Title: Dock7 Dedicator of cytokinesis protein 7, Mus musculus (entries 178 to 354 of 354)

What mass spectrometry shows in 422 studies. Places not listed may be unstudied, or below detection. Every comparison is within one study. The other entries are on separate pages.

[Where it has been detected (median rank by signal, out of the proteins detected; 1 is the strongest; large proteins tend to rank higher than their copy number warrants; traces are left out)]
- BMA3.1A7 cells [rank 3200 of 5500 (1 study)]
- Hoxb8-derived neutrophils [rank 2700 of 3900 (1 study)]
- liver [rank 3300 of 6000 (28 studies, middle half 2400 to 4000)]
- large intestine [rank 3700 of 7300 (1 study)]
- right atrium [rank 3200 of 5500 (1 study)]
- left atrium [rank 3200 of 5500 (1 study)]
- splenic red pulp macrophages [rank 3500 of 6400 (1 study)]
- pancreatic cancer organoids [rank 3200 of 5100 (1 study)]
- brown adipose tissue [rank 3500 of 6000 (4 studies, 1800 to 4100)]
- hematopoietic progenitor cells [rank 3700 of 6600 (1 study)]
- bone marrow [rank 3900 of 7600 (2 studies, 3600 to 4300)]
- peritoneal macrophages [rank 3700 of 6800 (1 study)]
- cerebellum [rank 3700 of 6600 (5 studies, 2300 to 4100)]
- mini-oocytes [rank 3600 of 6000 (1 study)]
- kidney tubules [rank 3800 of 6600 (1 study)]
- gastruloids [rank 3400 of 5000 (1 study)]
- pluripotent stem cells [rank 4000 of 7000 (1 study)]
- gonadal adipose tissue [rank 3900 of 6400 (1 study)]
- forearm bone [rank 3900 of 6400 (1 study)]
- J774A.1 cells [rank 3800 of 5900 (1 study)]
- pancreatic epithelial cells [rank 3700 of 5400 (1 study)]

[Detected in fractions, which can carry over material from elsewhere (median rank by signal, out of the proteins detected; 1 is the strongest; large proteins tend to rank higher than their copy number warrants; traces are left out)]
- embryonic fibroblasts, chromatin gradient fraction 2 [rank 230 of 1900 (1 study)]
- brain endothelial cells, extracellular vesicles [rank 400 of 4900 (1 study)]
- primary myoblasts, cytoplasm [rank 430 of 3800 (1 study)]
- MH-S cells, extracellular vesicles [rank 460 of 4300 (1 study)]
- neocortex, 80S ribosomes [rank 410 of 2200 (1 study)]
- brain, membranes [rank 580 of 4300 (2 studies, 580 to 590)]
- brain, myelin [rank 370 of 1600 (1 study)]
- cerebral cortex, synaptoneurosomes [rank 1000 of 8600 (1 study)]
- spinal cord, insoluble fraction [rank 720 of 3800 (1 study)]
- pancreas, soluble fraction [rank 740 of 4000 (1 study)]
- MC3T3-E1 cells, matrix vesicles [rank 490 of 1600 (1 study)]
- inferior colliculus, synaptosome-enriched P2 fraction [rank 920 of 4700 (1 study)]
- frontal cortex, synaptosomes [rank 740 of 3000 (1 study)]
- embryonic stem cells, nucleus [rank 820 of 3100 (1 study)]
- C2C12 cells, cytoplasm [rank 1300 of 6900 (1 study)]
- embryonic fibroblasts, membranes [rank 1000 of 3700 (1 study)]
- lung, extracellular vesicles [rank 1100 of 3600 (1 study)]
- C2C12 cells, nucleus [rank 1400 of 5800 (1 study)]
- lung, nuclear extract [rank 2000 of 7400 (1 study)]

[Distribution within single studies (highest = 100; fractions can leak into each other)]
- right atrium 100, left atrium 95, right ventricle 40, left ventricle 40
- mesangial cells 100, podocytes 74, glomerular endothelial cells 2
- BV-2 cells 100, cultured microglia 70, microglia 30
- lung 100, spleen 70, stomach 68, large intestine 47, down to liver 24
- sciatic nerve 100, dorsal root ganglion 79, paw skin 45, dorsal spinal cord 44
- fractions of 4T1 cells: blebbisomes 100, large extracellular vesicles 95, small extracellular vesicles 74, 2800 g pellet 54, down to motile vesicles 21

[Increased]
- lysolecithin lesion at 7 dpi vs no injection — corpus callosum of mice — 1.7x (n=4)
- lysolecithin lesion at 14 dpi vs no injection — corpus callosum of mice — 1.6x (n=5)
- 2i + LIF medium vs serum + LIF medium — 46C mouse embryonic stem cells — 1.7x (n=2)
- 72 h vs 0 h — mouse embryonic stem cell-derived gastruloids — 1.8x (n=3)
- 96 h vs 0 h — mouse embryonic stem cell-derived gastruloids — 2.2x (n=3)
- 120 h vs 0 h — mouse embryonic stem cell-derived gastruloids — 1.6x (n=3)
- type 2 diabetes (DMSO vehicle) vs healthy control — hippocampus of adult mice — 3.5x (n=4)
- day 4 neutrophils vs day 0 progenitors, control cells — neutrophils differentiated from mouse Hoxb8 cells for 4 days vs mouse Hoxb8 cell-derived progenitors, before differentiation — 1.8x (n=3)
- Mycobacterium tuberculosis infection (MOI 5, 24 h) vs uninfected — J774.2 mouse macrophage cells — 1.8x (n=3)
- ethanol vs untreated, in wild-type cells — mouse kidney medullary (KM) cells — 1.8x (n=3)
- Slc6a6 (TauT) knockout vs wild type — Lin-negative leukemia stem cells sorted from spleens of leukemic mice — 4.3x (n=5)
- tirapazamine-resistant subline (kept in 5 µM tirapazamine) vs parental line — mouse MH22a hepatoma cells — 1.3x (n=3)
- postnatal day 15 vs day 10 — oocytes isolated from mouse ovaries — 1.9x (n=6)
- early pachytene vs zygotene spermatocytes — sorted male germ cells from mouse testis — 1.6x (n=3)

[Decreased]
- trametinib plus nintedanib (7 days) vs untreated — secreted proteins in concentrated culture supernatant of mouse 9091 pancreatic cancer cells — 1.9x (n=3)
- 4 weeks vs 1 week of age — brain of C57BL/6J mice — 1.9x (n=9)
- inducible adipocyte-selective Ucp1 knockout vs Ucp1-floxed control — brown adipose tissue of adult mice — 1.5x (n=8)
- day 3 vs day 0 of reprogramming, CYLD-deficient — mouse embryonic fibroblasts and early iPSC colonies during reprogramming with Yamanaka factors — 1.5x (n=3)
- epiblast-like stem cells (72 h) vs 2iL ground state — mouse E14Tg2a embryonic stem cells — 2.5x (n=3)
- 2iL to serum/LIF for 3 days vs 2iL — mouse E14Tg2a embryonic stem cells — 1.9x (n=3)
- Pam3CSK4 priming then transfected lipid IVa vs untreated — immortalized bone-marrow-derived macrophages from mice — 1.6x (n=3)
- differentiated enterocyte-like state (Wnt inhibition with IWP-2) vs crypt-like state (Wnt stimulation with CHIR99021) — mini-gut organoids grown from mouse Lgr5+ intestinal stem cells in Matrigel — 1.9x (n=3)
- differentiated (Wnt inhibition, IWP-2) vs crypt-like (Wnt stimulation, CHIR99021) — mini-gut organoids grown in Matrigel from mouse Lgr5+ intestinal stem cells — 1.9x (n=3)
- 4 weeks vs 1 week of age — kidney of C57BL/6J mice — 1.7x (n=10)
- day 21 vs day 7 of osteogenic differentiation — matrix vesicles isolated from extracellular matrix of MC3T3-E1 mouse osteoblast cultures — 2.3x (n=3)
- smooth muscle-specific LRP1 knockout vs wild type — superior mesenteric artery of 14-week-old mice — 1.6x (n=4)

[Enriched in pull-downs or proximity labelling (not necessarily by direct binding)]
- astrocyte TurboID endfoot pull-down vs tdTomato control pull-down, both LPS-injected — streptavidin pull-downs of biotinylated proteins from isolated cortical blood vessels of adult mice with astrocyte-specific AAV expression — quantified only in TurboID LPS (n=3)
- anti-MYT1L pull-down vs IgG control, in wild-type mice — immunoprecipitates from brain hemispheres of newborn (P0) mice — 6x (n=3)
- anti-MYT1L pull-down vs IgG control, in heterozygous Myt1l mutant mice — immunoprecipitates from brain hemispheres of newborn (P0) mice — 4.1x (n=3)
- anti-MYT1L pull-down vs IgG control, in homozygous Myt1l mutant mice — immunoprecipitates from brain hemispheres of newborn (P0) mice — 3.3x (n=3)
- Nex-TurboID vs wild type without TurboID — streptavidin pull-downs of biotinylated proteins from brain of adult mice — 2.3x (n=3)
- TurboID-expressing cells vs untransduced cells, both with biotin and PBS — streptavidin pull-downs of biotinylated proteins from BV-2 mouse microglia expressing TurboID alone vs streptavidin pull-downs of biotinylated proteins from untransduced BV-2 mouse microglia — quantified only in TurboID PBS (n=3)
- BMAL1 pull-down vs IgG, nucleoplasmic fraction at ZT8 — pull-downs from nucleoplasmic fractions of livers of wild-type mice vs pull-downs from pooled nucleoplasmic and nucleolar fractions of livers of wild-type mice — 11x (n=4)
- BMAL1 pull-down vs IgG, nucleolar fraction at ZT8 — pull-downs from nucleolar fractions of livers of wild-type mice vs pull-downs from pooled nucleoplasmic and nucleolar fractions of livers of wild-type mice — 9.8x (n=4)
- BMAL1 pull-down vs IgG, nucleoplasmic fraction at ZT20 — pull-downs from nucleoplasmic fractions of livers of wild-type mice vs pull-downs from pooled nucleoplasmic and nucleolar fractions of livers of wild-type mice — 11x (n=4)
- BMAL1 pull-down vs IgG, nucleolar fraction at ZT20 — pull-downs from nucleolar fractions of livers of wild-type mice vs pull-downs from pooled nucleoplasmic and nucleolar fractions of livers of wild-type mice — 14x (n=4)
- anti-TBL1XR1 pull-down vs anti-FLAG control pull-down — anti-TBL1XR1 pull-downs from mouse MIN6 insulinoma cells vs anti-FLAG control pull-downs from mouse MIN6 insulinoma cells — 3x (n=4)
- Advillin-Cre TurboID vs Cre-negative control, both given biotin water — streptavidin pull-downs from plantar paw skin of adult mice fed biotin water — 2.5x (n=9)
- anti-PRDM9 antibody IP vs rabbit serum mock IP — immunoprecipitates from nuclear extracts of mouse testis — 64x (n=3)

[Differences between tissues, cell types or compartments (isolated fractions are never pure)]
- MoVes vs small EVs — extracellular vesicles from mouse 4T1 breast cancer cells — 3.1x lower (n=3)
- MoVes vs large EVs — extracellular vesicles from mouse 4T1 breast cancer cells — 5.1x lower (n=3)
- GFP-positive interneurons vs GFP-negative cells, both from sham mice — Mus musculus — 2.6x higher (n=6)
- dorsal spinal cord vs dorsal root ganglia — Mus musculus — 1.8x lower (n=6)
- BFP-positive vs reporter-negative cells — FACS-sorted cells from mouse embryonic stem cell-derived gastruloids — 1.7x lower (n=3)
- left atrium vs left ventricle — heart tissue of mice — 2.3x higher (n=3)
- liver vs brain — Mus musculus — 1.4x lower (n=2)
- lung vs liver, ZT7 — Mus musculus nuclear extract — 2.5x higher (n=3)
- lung vs liver, ZT10 — Mus musculus nuclear extract — 4.3x higher (n=3)
- mesangial cells vs endothelial cells — Mus musculus — 30x higher (n=5)
- podocytes vs endothelial cells — Mus musculus — 24x higher (n=5)
- right atrium vs right ventricle — heart tissue of mice — 2.5x higher (n=3)
- epithelial cell-enriched fraction vs whole jejunum tissue — Mus musculus — 4.8x higher (n=9)

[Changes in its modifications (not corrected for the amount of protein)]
- S1305 phosphorylation (Q8R1A4): HBSS starvation (1 h) vs fed DMEM, in ULK1-re-expressing cells — ULK1/ULK2 double knockout mouse embryonic fibroblasts — 2.2x lower (n=5)
- S1305 phosphorylation (Q8R1A4): day 3 vs day 1 after plating, Erk1 R84H — mouse NIH3T3 cell clones stably expressing human Erk1 — 9.8x lower (n=3)
- S1305 phosphorylation (Q8R1A4): day 3 vs day 1 after plating, Erk1 R84S — mouse NIH3T3 cell clones stably expressing human Erk1 — 1.9x lower (n=3)
- S1305 phosphorylation (Q8R1A4): BVD-523 vs no inhibitor, Erk1 R84S, day 3 — mouse NIH3T3 cell clones stably expressing human Erk1 — 5.5x lower (n=3)
- S1382 phosphorylation (Q8R1A4): insulin stimulation vs no insulin, both untreated — 3T3-L1 adipocytes differentiated in culture from fibroblasts — 2.2x higher (n=4)
- S1382 phosphorylation (Q8R1A4): insulin (100 nM, 10 min) vs no insulin, in control cells — mouse 3T3-L1 adipocytes differentiated in culture — 2.4x higher (n=6)
- S1382 phosphorylation (Q8R1A4): insulin (100 nM, 10 min) vs no insulin, in MPQ-treated cells — mouse 3T3-L1 adipocytes differentiated in culture — 2.8x higher (n=4)
- S1382 phosphorylation (Q8R1A4): chronic insulin vs untreated, both insulin-stimulated — mouse 3T3-L1 adipocytes differentiated in culture — 4.5x lower (n=4)
- S1382 phosphorylation (Q8R1A4): dexamethasone vs untreated, both insulin-stimulated — mouse 3T3-L1 adipocytes differentiated in culture — 1.6x lower (n=4)
- S1382 phosphorylation (Q8R1A4): HBSS starvation (1 h) vs fed DMEM, in ULK1-re-expressing cells — ULK1/ULK2 double knockout mouse embryonic fibroblasts — 1.6x lower (n=5)
- S1382 phosphorylation (Q8R1A4): Dp1Tyb (three Dyrk1a copies) vs Dp1Tyb with Dyrk1a reduced to two copies — embryonic hearts of E13.5 mice — 1.4x higher (n=5)
- S1420 phosphorylation (Q8R1A4): LY2090314 (100 nM, 20 min) vs DMSO — mouse 3T3-L1 adipocytes differentiated in culture — 2x lower (n=4)
- S1422 phosphorylation (Q8R1A4): 9 µM SP600125 (24 h) vs vehicle — immortalised PER2::LUC mouse embryonic fibroblasts — 1.7x lower (n=4)
- S1422 phosphorylation (UID5943): 0.1 Gy X-rays vs unirradiated, 24 h after irradiation — mouse IB10 embryonic stem cells — 1.6x lower (n=6)
- S1422 phosphorylation (Q8R1A4): day 3 vs day 1 after plating, Erk1 R84H — mouse NIH3T3 cell clones stably expressing human Erk1 — 5.6x lower (n=3)
- S1422 phosphorylation (Q8R1A4): BVD-523 vs no inhibitor, Erk1 R84S, day 3 — mouse NIH3T3 cell clones stably expressing human Erk1 — 7x lower (n=3)
- S1422 phosphorylation (Q8R1A4): Fgfr2 lacking exon 18 overexpression vs GFP — mouse NMuMG mammary epithelial cells stably expressing the indicated construct — 2.5x higher (n=4)
- S1428 phosphorylation (Q8R1A4): dexamethasone vs untreated, both insulin-stimulated — mouse 3T3-L1 adipocytes differentiated in culture — 1.8x lower (n=4)
- S1428 phosphorylation (Q8R1A4): TNF vs untreated, both unstimulated — mouse 3T3-L1 adipocytes differentiated in culture — 2.5x lower (n=4)
- S180 phosphorylation (Q8R1A4): insulin stimulation vs no insulin, both untreated — 3T3-L1 adipocytes differentiated in culture from fibroblasts — 2.5x higher (n=4)
- S180 phosphorylation (Q8R1A4): insulin (100 nM, 10 min) vs no insulin, in control cells — mouse 3T3-L1 adipocytes differentiated in culture — 1.8x higher (n=6)
- S180 phosphorylation (Q8R1A4): insulin (100 nM, 10 min) vs no insulin, in dexamethasone-treated cells — mouse 3T3-L1 adipocytes differentiated in culture — 1.8x higher (n=4)
- S180 phosphorylation (Q8R1A4): insulin (100 nM, 10 min) vs no insulin, in MPQ-treated cells — mouse 3T3-L1 adipocytes differentiated in culture — 2x higher (n=4)
- S180 phosphorylation (Q8R1A4): insulin (100 nM, 10 min) vs no insulin, in antimycin A-treated cells — mouse 3T3-L1 adipocytes differentiated in culture — 1.9x higher (n=4); this study has 3 more such comparisons
- S180 phosphorylation (Q8R1A4): HBSS starvation (1 h) vs fed DMEM, in ULK1-re-expressing cells — ULK1/ULK2 double knockout mouse embryonic fibroblasts — 1.7x lower (n=5)
- S182 phosphorylation (Q8R1A4): dexamethasone vs untreated, both insulin-stimulated — mouse 3T3-L1 adipocytes differentiated in culture — 2.3x lower (n=4)
- S182 phosphorylation (Q8R1A4): day 3 vs day 1 after plating, Erk1 R84H — mouse NIH3T3 cell clones stably expressing human Erk1 — 3x lower (n=3)
- S182 phosphorylation (Q8R1A4): BVD-523 vs no inhibitor, wild-type Erk1, day 3 — mouse NIH3T3 cell clones stably expressing human Erk1 — 3.4x lower (n=3)
- S182 phosphorylation (Q8R1A4): BVD-523 vs no inhibitor, Erk1 R84S, day 3 — mouse NIH3T3 cell clones stably expressing human Erk1 — 3.7x lower (n=3)
- S182 phosphorylation (Q8R1A4): full-length Fgfr2 overexpression vs GFP — mouse NMuMG mammary epithelial cells stably expressing the indicated construct — 1.9x higher (n=4)
- S182 phosphorylation (Q8R1A4): Fgfr2 lacking exon 18 overexpression vs GFP — mouse NMuMG mammary epithelial cells stably expressing the indicated construct — 3x higher (n=4)
- S182 phosphorylation (Q8R1A4): Fgfr2 lacking exon 18 vs full-length Fgfr2 — mouse NMuMG mammary epithelial cells stably expressing the indicated construct — 1.6x higher (n=4)
- S2119 phosphorylation (Q8R1A4): BCNU and auranofin (2 h) vs untreated, both stimulated with insulin — 3T3-L1 adipocytes differentiated in culture from fibroblasts — 2.7x lower (n=4)
- S2119 phosphorylation (Q8R1A4): insulin (100 nM, 10 min) vs no insulin, in antimycin A-treated cells — mouse 3T3-L1 adipocytes differentiated in culture — 12x higher (n=4)
- S2119 phosphorylation (Q8R1A4): HBSS starvation (1 h) vs fed DMEM, in ULK1-re-expressing cells — ULK1/ULK2 double knockout mouse embryonic fibroblasts — 1.6x lower (n=5)
- S2119 phosphorylation (Q8R1A4): Fgfr2 lacking exon 18 fused to Bicc1 vs full-length Fgfr2 fused to Bicc1 — mouse NMuMG mammary epithelial cells stably expressing the indicated construct — 1.7x higher (n=3)
- S432 phosphorylation (Q8R1A4): day 3 vs day 1 after plating, wild-type Erk1 — mouse NIH3T3 cell clones stably expressing human Erk1 — 2.3x higher (n=3)
- S432 phosphorylation (Q8R1A4): norepinephrine (30 min) vs untreated — isolated pancreatic islets of mice — 1.7x lower (n=3)
- S434 phosphorylation (Q8R1A4): Dp1Tyb (three Dyrk1a copies) vs Dp1Tyb with Dyrk1a reduced to two copies — embryonic hearts of E13.5 mice — 1.3x higher (n=5)
- S439 phosphorylation (Q8R1A4): insulin stimulation vs no insulin, both untreated — 3T3-L1 adipocytes differentiated in culture from fibroblasts — 1.9x lower (n=4)
- S439 phosphorylation (Q8R1A4): day 3 vs day 1 after plating, Erk1 R84H — mouse NIH3T3 cell clones stably expressing human Erk1 — 5x lower (n=3)
- S439 phosphorylation (Q8R1A4): BVD-523 vs no inhibitor, Erk1 R84S, day 3 — mouse NIH3T3 cell clones stably expressing human Erk1 — 7.2x lower (n=3)
- S439 phosphorylation (Q8R1A4): norepinephrine (30 min) vs untreated — isolated pancreatic islets of mice — 1.4x lower (n=3)
- S440 phosphorylation (Q8R1A4): chronic insulin vs untreated, both insulin-stimulated — mouse 3T3-L1 adipocytes differentiated in culture — 2x lower (n=4)
- S440 phosphorylation (Q8R1A4): TrkC D240A;D242A knock-in vs wild type — cortex of 4-6 week-old mice — 1.4x higher (n=4)
- S440 phosphorylation (Q8R1A4): day 3 vs day 1 after plating, Erk1 R84H — mouse NIH3T3 cell clones stably expressing human Erk1 — 6.7x lower (n=3)
- S452 phosphorylation (Q8R1A4): 24 h of epiblast-like cell induction vs untreated — mouse embryonic stem cells (E14TG2a) differentiated towards epiblast-like cells — 9.5x lower (n=4)
- S452 phosphorylation (Q8R1A4): 4OHT induction of cRAF-ErT2 (2 h) vs non-induced, both with DMSO — Erk1-knockout, Erk2-null mouse embryonic stem cells expressing analogue-sensitive Erk2 Q103A and inducible cRAF-ErT2 — 2.2x lower (n=3)
- S452 phosphorylation (Q8R1A4): day 3 vs day 1 after plating, wild-type Erk1 — mouse NIH3T3 cell clones stably expressing human Erk1 — 1.9x higher (n=3)
- S452 phosphorylation (Q8R1A4): day 3 vs day 1 after plating, Erk1 R84H — mouse NIH3T3 cell clones stably expressing human Erk1 — 2x higher (n=3)
- S452 phosphorylation (Q8R1A4): day 3 vs day 1 after plating, Erk1 R84S — mouse NIH3T3 cell clones stably expressing human Erk1 — 3.4x higher (n=3)
- S864 phosphorylation (Q8R1A4): dexamethasone vs untreated, both unstimulated — mouse 3T3-L1 adipocytes differentiated in culture — 1.6x lower (n=4)
- S888 phosphorylation (Q8R1A4): BCNU and auranofin (2 h) vs untreated, both without insulin — 3T3-L1 adipocytes differentiated in culture from fibroblasts — 1.7x lower (n=4)
- S888 phosphorylation (Q8R1A4): insulin (100 nM, 10 min) vs no insulin, in dexamethasone-treated cells — mouse 3T3-L1 adipocytes differentiated in culture — 1.6x higher (n=4)
- S888 phosphorylation (Q8R1A4): insulin (100 nM, 10 min) vs no insulin, in antimycin A-treated cells — mouse 3T3-L1 adipocytes differentiated in culture — 1.8x higher (n=4)
- S888 phosphorylation (Q8R1A4): chronic insulin vs untreated, both insulin-stimulated — mouse 3T3-L1 adipocytes differentiated in culture — 1.7x lower (n=4)
- S888 phosphorylation (Q8R1A4): TNF vs untreated, both insulin-stimulated — mouse 3T3-L1 adipocytes differentiated in culture — 1.5x higher (n=4); this study has 2 more such comparisons
- S888 phosphorylation (Q8R1A4): HBSS starvation (1 h) vs fed DMEM, in ULK1-re-expressing cells — ULK1/ULK2 double knockout mouse embryonic fibroblasts — 1.9x lower (n=5)
- S888 phosphorylation (Q8R1A4): day 3 vs day 1 after plating, Erk1 R84H — mouse NIH3T3 cell clones stably expressing human Erk1 — 6.9x lower (n=3)
- S888 phosphorylation (Q8R1A4): BVD-523 vs no inhibitor, Erk1 R84S, day 3 — mouse NIH3T3 cell clones stably expressing human Erk1 — 3.6x lower (n=3)
- S896 phosphorylation (Q8R1A4): dexamethasone vs untreated, both insulin-stimulated — mouse 3T3-L1 adipocytes differentiated in culture — 3.3x lower (n=4)
- S896 phosphorylation (Q8R1A4): 32 °C vs 37 °C, both in 350 mOsm/l medium — quiescent primary lung fibroblasts from mice, grown to confluence in culture — 1.8x higher (n=2)
- S898 phosphorylation (UID76671): 0.1 Gy X-rays vs unirradiated, 24 h after irradiation — mouse IB10 embryonic stem cells — 1.8x lower (n=6)
- S898 phosphorylation (Q8R1A4): ErbB2 knock-in with ERRα knockout vs wild type — hearts of 15-week-old male FVB mice — quantified only in KI:KO (n=5)
- S898 phosphorylation (Q8R1A4): BVD-523 vs no inhibitor, wild-type Erk1, day 3 — mouse NIH3T3 cell clones stably expressing human Erk1 — 4.4x higher (n=3)
- S900 phosphorylation (Q8R1A4): dexamethasone vs untreated, both unstimulated — mouse 3T3-L1 adipocytes differentiated in culture — 2.3x lower (n=4)
- S900 phosphorylation (Q8R1A4): P301S (PS19) tauopathy model vs wild type — brain (anterior left hemisphere) of mice — 1.6x higher (n=4)
- S900 phosphorylation (Q8R1A4): 32 °C vs 37 °C, both in 350 mOsm/l medium — quiescent primary lung fibroblasts from mice, grown to confluence in culture — 1.5x higher (n=2)
- S905 phosphorylation (Q8R1A4): dexamethasone vs untreated, both unstimulated — mouse 3T3-L1 adipocytes differentiated in culture — 2.7x lower (n=4)
- S910 phosphorylation (Q8R1A4): Fgfr2 lacking exon 18 vs full-length Fgfr2 — mouse NMuMG mammary epithelial cells stably expressing the indicated construct — 4.8x higher (n=4)
- S910 phosphorylation (Q8R1A4): Fgfr2 lacking exon 18 fused to Bicc1 vs full-length Fgfr2 fused to Bicc1 — mouse NMuMG mammary epithelial cells stably expressing the indicated construct — 1.9x higher (n=3)
- T142 phosphorylation (Q8R1A4): pilocarpine-induced status epilepticus vs mock treatment, both 24 h after, diazepam given to both — hippocampus of adult male C57BL/6N mice — 1.6x higher (n=4)
- T2114 phosphorylation (Q8R1A4): insulin (100 nM, 10 min) vs no insulin, in control cells — mouse 3T3-L1 adipocytes differentiated in culture — 9.5x higher (n=6)
- T2114 phosphorylation (Q8R1A4): insulin (100 nM, 10 min) vs no insulin, in antimycin A-treated cells — mouse 3T3-L1 adipocytes differentiated in culture — 14x higher (n=4)
- T460 phosphorylation (Q8R1A4): Dp1Tyb (three Dyrk1a copies) vs Dp1Tyb with Dyrk1a reduced to two copies — embryonic hearts of E13.5 mice — 1.5x higher (n=5)
- T907 phosphorylation (UID128864): 1 Gy X-rays vs unirradiated, 5 min after irradiation — mouse IB10 embryonic stem cells — 2x higher (n=6)
- Y27 phosphotyrosine (Q8R1A4): Fgfr2 lacking exon 18 vs full-length Fgfr2 — mouse NMuMG mammary epithelial cells stably expressing the indicated construct — 2x higher (n=3)
- Y522 phosphotyrosine (Q8R1A4): Fgfr2 lacking exon 18 vs full-length Fgfr2 — mouse NMuMG mammary epithelial cells stably expressing the indicated construct — 8x higher (n=3)
- Y616 phosphotyrosine (Q8R1A4): Fgfr2 lacking exon 18 vs full-length Fgfr2 — mouse NMuMG mammary epithelial cells stably expressing the indicated construct — 2x higher (n=3)